## Arabidopsis thaliana LTPG28 (Non-specific lipid transfer protein GPI-anchored 28)

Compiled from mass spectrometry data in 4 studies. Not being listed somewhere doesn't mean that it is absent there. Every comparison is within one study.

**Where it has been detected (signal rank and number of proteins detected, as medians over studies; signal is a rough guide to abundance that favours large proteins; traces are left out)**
  root	no. 2700 of 7100 (2 studies, 1700 to 3700)

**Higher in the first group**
  Arabidopsis thaliana Col-0 plants | nitrogen starvation vs control with nitrogen | 2.5x (n=4)
  Arabidopsis thaliana plants | nitrogen starvation vs control with nitrogen, in atg5 knockout | quantified only in atg5 N starvation (n=4)

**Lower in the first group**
  12-day-old Arabidopsis thaliana seedlings | snap33-1 mutant vs wild type | 5.5x (n=3)